# MTM1, Myotubularin, Homo sapiens (entries 1 to 207 of 414)

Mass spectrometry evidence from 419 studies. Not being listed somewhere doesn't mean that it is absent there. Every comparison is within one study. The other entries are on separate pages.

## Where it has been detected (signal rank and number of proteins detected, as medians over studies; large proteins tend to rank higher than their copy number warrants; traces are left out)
* patient-derived glioblastoma cells	#370 of 4100 (1 study)
* high-grade glioma	#520 of 2300 (1 study)
* platelets	#1200 of 3500 (5 studies, 950 to 2200)
* colon goblet cells	#1700 of 6800 (1 study)
* perirhinal cortex	#1500 of 4900 (1 study)
* colorectal tumor	#1900 of 8000 (2 studies, 420 to 3500)
* THP-1 macrophages (Homo sapiens with Vaccinia virus)	#1900 of 7200 (1 study)
* blood platelets	#1300 of 3200 (3 studies)
* renal proximal tubular epithelial cells (Homo sapiens with BK polyomavirus)	#2000 of 7500 (1 study)
* renal proximal tubular epithelial cells	#2100 of 7500 (1 study)
* kidney	#1600 of 4500 (3 studies, 1300 to 2400)
* urothelial cells	#2100 of 7500 (1 study)
* brainstem	#1600 of 4000 (1 study)
* urothelial cells (Homo sapiens with BK polyomavirus)	#2200 of 7500 (1 study)
* kidney cortex	#2000 of 6200 (1 study)
* iPSC-derived microglia	#2100 of 6700 (2 studies, 1800 to 2500)
* brain	#2000 of 5700 (2 studies, 1800 to 2100)
* prostate cancer organoids	#2300 of 7100 (1 study)
* olfactory bulb	#1600 of 3300 (1 study)
* AsPC-1 cells	#2200 of 6700 (1 study)
* white matter	#2000 of 5200 (2 studies, 1700 to 2300)
* CA1 region of hippocampus	#2000 of 5300 (1 study)
* iPSC-derived astrocytes	#2200 of 6000 (2 studies, 920 to 3500)
* heart left ventricle	#2300 of 6800 (2 studies, 2100 to 2500)
* NCI-H929 cells	#2600 of 8500 (1 study)
* intestinal epithelial cell monolayers	#2200 of 5500 (1 study)
* transplanted colon organoids	#2100 of 4700 (1 study)
* liver spheroids	#2400 of 5900 (1 study)
* pancreas	#2500 of 6300 (2 studies, 2400 to 2500)
* kidney tubulointerstitium	#2600 of 6800 (1 study)
* entorhinal cortex	#2200 of 4800 (1 study)
* SK-BR-3 cells	#2300 of 5600 (1 study)
* skeletal muscle	#2000 of 4200 (5 studies, 1600 to 3100)
* lung tumor	#2700 of 6800 (2 studies, 2000 to 3400)
* OCI-AML2 cells	#2500 of 6100 (1 study)
* hippocampus	#2300 of 4700 (2 studies, 1600 to 2900)
* memory T cells	#2500 of 5500 (1 study)
* MDA-MB-468 cells	#2700 of 6700 (3 studies, 1800 to 3400)
* iPSC-derived retinal pigment epithelium	#2900 of 7600 (1 study)
* substantia nigra	#2400 of 5000 (2 studies, 1900 to 2900)
* cerebellum	#2100 of 3700 (1 study)
* kidney tubules	#2400 of 5000 (1 study)
* melanoma	#2900 of 7300 (3 studies, 2900 to 4100)
* NCI-H1568 cells	#2900 of 7200 (1 study)
* NB4 cells	#2700 of 6000 (1 study)
* cerebral cortex	#2600 of 5600 (3 studies, 2300 to 3800)
* esophagus	#2700 of 5900 (2 studies, 2500 to 2800)
* A549 cells (Homo sapiens with Simian adenovirus Y25 with Severe acute respiratory syndrome coronavirus 2)	#2800 of 6400 (1 study)
* OCI-AML3 cells	#2500 of 5100 (2 studies, 1900 to 3100)
* iPSC-derived macrophages	#3000 of 7200 (2 studies, 960 to 5000)
* bronchial epithelial cells (Homo sapiens with Severe acute respiratory syndrome coronavirus 2)	#2600 of 5400 (1 study)
* MCF7-TR cells	#2000 of 3100 (1 study)
* dermal microvascular endothelial cells	#2900 of 6700 (2 studies, 2500 to 3300)
* placenta barrier model	#3000 of 7000 (1 study)
* OPM-2 cells	#3200 of 8100 (1 study)
* lymphoma cell lines	#3400 of 9100 (1 study)
* ME-1 cells	#2700 of 5800 (1 study)
* organotypic epidermis	#2900 of 6700 (1 study)
* colon	#2400 of 4400 (5 studies, 1800 to 3700)
* BxPC-3 cells	#2100 of 3400 (2 studies)
* BT-20 cells	#3300 of 8100 (1 study)
* jejunal mucosa	#2900 of 6400 (1 study)
* liver	#2600 of 5100 (11 studies, middle half 2500 to 2900)
* MOLM-13 cells	#3200 of 7600 (2 studies, 3000 to 3500)
* JJN-3 cells	#3400 of 8400 (1 study)
* OCI-AML5 cells	#2800 of 5900 (1 study)
* 2-cell embryo	#2900 of 6100 (1 study)
* frontal cortex	#2800 of 5500 (2 studies, 2600 to 2900)
* CD4+CCR6+ T cells	#2600 of 5000 (1 study)
* activated CD4+ T cells	#2200 of 3400 (1 study)
* cerebral organoids	#3100 of 6900 (2 studies, 2100 to 4100)
* peripheral blood mononuclear cells	#2900 of 6100 (4 studies, 2200 to 3000)
* OECM-1 cells	#3100 of 6700 (1 study)
* CD34+ hematopoietic stem/progenitor cells	#3100 of 7000 (1 study)
* GSC456 glioblastoma stem cells	#3100 of 7000 (1 study)
* Caco-2 cells	#2900 of 6000 (2 studies, 2800 to 3100)
* MDA-MB-415 cells	#2400 of 4000 (1 study)
* meninges	#2100 of 3100 (1 study)
* Huh1 cells	#2900 of 5900 (2 studies, 1900 to 3900)
* T cells	#2700 of 5300 (2 studies, 2500 to 3000)
* tonsil	#2700 of 5000 (1 study)
* QH cells	#2300 of 3500 (1 study)
* Ramos cells	#3100 of 6600 (3 studies, 2600 to 3200)
* hepatocytes	#2500 of 4500 (5 studies, 2400 to 3100)
* soleus muscle	#2600 of 4700 (2 studies, 1500 to 3700)
* adrenal gland	#3200 of 6900 (2 studies, 2500 to 3900)
* naive T cells	#2800 of 5400 (1 study)
* bronchial epithelial cells (Homo sapiens with Severe acute respiratory syndrome-related coronavirus)	#2800 of 5400 (1 study)
* PL-21 cells	#2900 of 5700 (1 study)
* MFM223 and MDA-MB-231 cells	#3200 of 6900 (1 study)
* microglia	#3300 of 7200 (1 study)
* NALM-6 cells	#3500 of 8100 (1 study)
* LNCaP cells	#3200 of 6700 (3 studies, 2500 to 4400)
* HepG2 cells	#3500 of 8000 (10 studies, middle half 3100 to 3700)
* glioblastoma cells	#3300 of 6800 (4 studies, 380 to 4400)
* rectal cancer	#2500 of 4000 (1 study)
* HFFF2 cells	#3300 of 6700 (1 study)
* UM-UC-3 cells	#2900 of 5200 (1 study)
* breast tumor	#3300 of 6700 (1 study)
* MDA-MB-231-LM2 cells	#3000 of 5600 (1 study)
* Huh7 cells (Homo sapiens with MERS coronavirus)	#3300 of 6900 (1 study)
* lung	#3800 of 8800 (3 studies, 3300 to 3900)
* SKM-1 cells	#3100 of 6000 (1 study)
* articular chondrocytes	#3400 of 7200 (1 study)
* U937 cells	#3100 of 5800 (5 studies, 2900 to 3800)
* KM12L4a cells	#3000 of 5600 (1 study)
* LM2 cells	#3400 of 7100 (1 study)
* mammary xenograft tumor (Homo sapiens with Mus musculus)	#3600 of 8100 (1 study)
* jejunal enterocytes	#3200 of 6200 (1 study)
* skin	#2900 of 5000 (4 studies, 2300 to 3700)
* HFFF2 cells (Homo sapiens with Human betaherpesvirus 5)	#3400 of 6800 (1 study)
* OVSAHO cells	#2900 of 5000 (1 study)
* cultured breast cell line	#3400 of 6900 (1 study)
* HL-60 cells	#3000 of 5400 (3 studies, 2700 to 3600)
* liver sinusoidal endothelial cells	#3400 of 6800 (1 study)
* UT-7 cells	#3100 of 5900 (1 study)
* Mono-Mac-6 cells	#3200 of 6000 (1 study)
* pancreatic tumor	#3700 of 8200 (2 studies, 2600 to 4900)
* AML cells	#3200 of 6200 (2 studies, 3200 to 3300)
* left ventricle	#3300 of 6200 (3 studies, 2300 to 3500)
* limbal epithelial stem cells	#2700 of 4100 (1 study)
* umbilical vein endothelial cells	#3200 of 5900 (3 studies, 2600 to 3500)
* bronchial epithelial cells	#3100 of 5500 (1 study)
* cortical organoids	#2900 of 4800 (1 study)
* A-498 cells	#3600 of 7400 (1 study)
* T47D cells	#3300 of 6200 (2 studies, 2500 to 4100)
* exocrine pancreas	#3400 of 6700 (1 study)
* RC-K8 cells	#3700 of 7800 (1 study)
* HUVEC	#3600 of 7500 (4 studies, 3200 to 4300)
* SNU-C5 cells (Homo sapiens with Escherichia coli)	#4000 of 9100 (1 study)
* pleura	#3100 of 5500 (1 study)
* THP-1 macrophages	#3100 of 5600 (4 studies, 1800 to 3800)
* U1 cells (Homo sapiens with Human immunodeficiency virus 1)	#3400 of 6400 (1 study)
* MV4-11 cells	#3500 of 7000 (4 studies, 3300 to 3700)
* SIG-M5 cells	#3200 of 5800 (1 study)
* BT-549 cells	#3600 of 7200 (2 studies, 3400 to 3800)
* head and neck squamous cell carcinoma tumor	#4100 of 9200 (1 study)
* HaCaT cells	#4100 of 9000 (2 studies, 3400 to 4700)
* THP-1 cells	#3400 of 6100 (9 studies, middle half 2900 to 3600)
* iPSC-derived cardiac cells	#3600 of 6800 (1 study)
* EOL-1 cells	#3300 of 5900 (1 study)
* temporal cortex	#2800 of 4300 (1 study)
* colon organoids	#3700 of 7500 (1 study)
* MM6 cells	#3300 of 5900 (1 study)
* SNU-C5 cells	#3900 of 8000 (1 study)
* MM.1S cells	#3500 of 6400 (6 studies, 2300 to 3700)
* bone marrow plasma cells	#3400 of 5900 (1 study)
* endothelial colony forming cells	#4000 of 8300 (1 study)
* LS180 cells	#4600 of 11000 (1 study)
* K029A cells	#3500 of 6300 (1 study)
* testis	#3400 of 5700 (1 study)
* T24 cells	#4000 of 7700 (2 studies, 3700 to 4200)
* KURAMOCHI cells	#3200 of 5100 (1 study)
* intestinal organoid monolayers (Homo sapiens with microbial community)	#3600 of 6300 (1 study)
* nasal epithelium ALI culture (Homo sapiens with Severe acute respiratory syndrome coronavirus 2)	#3000 of 4300 (1 study)
* TEX cells	#3700 of 6800 (1 study)
* occipital artery	#2900 of 4200 (1 study)
* blood neutrophils	#3200 of 5000 (1 study)
* KG-1a cells	#3500 of 6000 (1 study)
* coronary artery endothelial cells	#3100 of 4800 (1 study)
* endothelial cells	#3000 of 4300 (1 study)
* NIH:OVCAR-3 cells	#3200 of 4900 (1 study)
* primary hepatocytes	#3400 of 5400 (2 studies, 3300 to 3400)
* trophectoderm-like cells	#4300 of 8600 (1 study)
* SET-2 cells	#3500 of 5900 (1 study)
* choroid plexus organoids	#3600 of 6300 (1 study)
* KBM-7 cells	#4000 of 7500 (1 study)
* PC-3 cells	#4200 of 8300 (2 studies)
* A549 cells (Homo sapiens with Influenza A virus)	#4300 of 8800 (2 studies, 4200 to 4500)
* SK-OV-3 cells	#3200 of 4900 (1 study)
* SW1463 cells	#4300 of 8600 (1 study)
* IGROV1 cells	#3400 of 5200 (1 study)
* KG-1 cells	#3600 of 6000 (1 study)
* D283 Med cells	#4600 of 9600 (1 study)
* U251 cells	#3800 of 6600 (2 studies, 3500 to 4100)
* SCaBER cells	#3400 of 5400 (1 study)
* HAP1 cells	#4200 of 8100 (4 studies, 2800 to 5600)
* blood outgrowth endothelial cells	#4300 of 8300 (1 study)
* germinal vesicle oocytes	#3600 of 6000 (1 study)
* embryoid bodies	#4600 of 9500 (1 study)
* VL-17A cells	#3700 of 6100 (1 study)
* enteroids	#3700 of 6300 (1 study)
* Huh7 cells (Homo sapiens with Severe acute respiratory syndrome coronavirus 2)	#4100 of 7600 (1 study)
* HFFF-TERT fibroblasts (Homo sapiens with human cytomegalovirus)	#4000 of 7300 (1 study)
* MCF-7 cells	#4200 of 7800 (9 studies, middle half 3800 to 5100)
* iPSC-derived astrocytes (Homo sapiens with JC polyomavirus)	#4100 of 7600 (1 study)
* SW480 cells	#4200 of 7900 (5 studies, 1700 to 5200)
* Huh7 cells	#4200 of 7900 (4 studies, 3000 to 5200)
* THP-1 cells (Homo sapiens with Semliki Forest virus)	#3300 of 4900 (1 study)
* SUM159PT cells	#3800 of 6400 (2 studies, 3300 to 4300)
* MelJuSo cells	#3400 of 5000 (2 studies, 2200 to 4600)
* mobilized peripheral blood CD34+ cells	#4400 of 8300 (1 study)
* ML-2 cells	#3600 of 5800 (1 study)
* HEK293 cells	#4500 of 8900 (7 studies, 2000 to 5400)
* metastatic pancreatic ductal adenocarcinoma tumor	#4000 of 7000 (1 study)
* Kasumi-1 cells	#3500 of 5200 (2 studies, 2900 to 4100)
* dentate gyrus	#3400 of 4900 (1 study)
* MDA-MB-231 cells	#4000 of 6800 (10 studies, middle half 3500 to 4200)
* cancer-associated fibroblasts	#3900 of 6700 (2 studies, 3800 to 4100)
* monocyte-derived macrophages	#3700 of 5800 (3 studies, 2400 to 4100)
* liver metastasis	#4000 of 7000 (1 study)
* pancreatic stroma	#3500 of 5300 (1 study)
* HT-29 cells	#4600 of 9100 (3 studies, 3700 to 5100)
* breast	#4100 of 7300 (1 study)
* CaOV3 cells	#3400 of 5000 (1 study)
* leukemic stem/progenitor cells	#4300 of 7800 (1 study)
* A375 cells	#3800 of 6100 (3 studies, 2000 to 4800)